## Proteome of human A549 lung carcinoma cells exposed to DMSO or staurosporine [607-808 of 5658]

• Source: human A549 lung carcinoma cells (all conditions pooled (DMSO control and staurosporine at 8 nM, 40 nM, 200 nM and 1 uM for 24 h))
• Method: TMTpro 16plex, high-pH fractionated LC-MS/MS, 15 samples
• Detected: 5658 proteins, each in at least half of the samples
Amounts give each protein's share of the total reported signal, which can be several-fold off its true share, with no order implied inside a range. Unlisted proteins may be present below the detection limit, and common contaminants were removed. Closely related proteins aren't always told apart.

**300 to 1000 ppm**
• ABCE1
• ACAA2
• ACACA
• ACADVL
• ACO1
• ACOT7
• ACTR1A
• AGPS
• AHCYL1
• AK2
• AKR1C2
• ANXA7
• ARHGDIA
• ARL6IP5
• ARPC3
• ASNS
• ATP2B1
• ATP5PD
• ATP6V1A
• BCLAF1
• BTF3
• CAPNS1
• CBR3
• CCDC6
• CD59
• CES1
• CHD4
• CLTA
• CLUH
• CNP
• CRYZ
• CSRP1
• CUL3
• CUL4B
• CYCS
• DCTN2
• DDX23
• DNAJC7
• DSP
• EIF2S2
• EIF3D
• ETFB
• FBL
• FDPS
• FLOT1
• FUBP3
• G3BP1
• GARS1
• GLOD4
• GLRX3
• GOT1
• GSTO1
• GSTP1
• GTPBP4
• H2BC11
• HMGB3
• HSPA2
• HSPB1
• INF2
• ITGA2
• ITGA3
• KHDRBS1/KHDRBS2
• KLC1
• LAP3
• LARP1
• LMAN1
• LONP1
• LRRC47
• ME1
• MSH6
• NANS
• NAT10
• NCAPD2
• NME1
• NOMO1
• NUP93
• NUP98
• PALLD
• PCBP2
• PDCD5
• PDLIM1
• PDXK
• PES1
• PFDN2
• PGM1
• PITRM1
• PNN
• POLD1
• PREP
• PRPF6
• PRPSAP1
• PRRC2C
• PSMA5
• PSMC4
• PSMD4
• PTGES3
• RAB6A
• RANGAP1
• RCC2
• RECQL
• RPL18
• RPL23
• RPL32
• RPL37A
• RPN2
• RPS10/RPS10P5
• SARNP
• SARS1
• SLC25A13
• SLIRP
• SLTM
• SMC3
• SNRPD2
• SNX1
• SOD1
• SRRM2
• SRSF7
• STMN1
• STOM
• STT3B
• SUB1
• SUCLA2
• SUCLG1
• SUPT5H
• TAF15
• TCERG1
• TNKS1BP1
• TOMM40
• TPT1
• TRA2B
• TTC1
• U2AF2
• UBE2I
• UBE2M
• UBE2V2
• UBR4
• UBTF
• UFD1
• UGGT1
• UQCRB
• UQCRFS1/UQCRFS1P1
• USO1
• USP39
• VAPA
• VDAC3
• VPS35
• XPO7
• YWHAB
• YWHAH
• ZC3HAV1

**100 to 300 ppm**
• ACAT2
• ACTC1/ACTA1/ACTA2/…
• ACTG1
• BLVRB
• CBX3
• CDC37
• CNTN1
• COPS2
• COPS4
• DDX17
• DDX27
• DNAJA1
• ECPAS
• EIF3F
• EIF4G2
• EPB41L2
• ERO1A
• ESD
• ETFA
• GEMIN5
• GLG1
• GPD2
• HDAC2
• HNRNPAB
• HNRNPF
• HP1BP3
• MARS1
• MTA2
• NUP155
• OTUB1
• PC
• PNPT1
• PPP2R2A
• PPP6C
• PRPF40A
• PSMD5
• PSME3
• PSPH
• RPS21
• RPS26/RPS26P11
• RRP12
• SMARCC2
• SMC2
• SPTLC1
• SRP14
• SRP68
• TBCE
• THOP1
• TIMM23
• TUBA4A
• USP7
• ZFR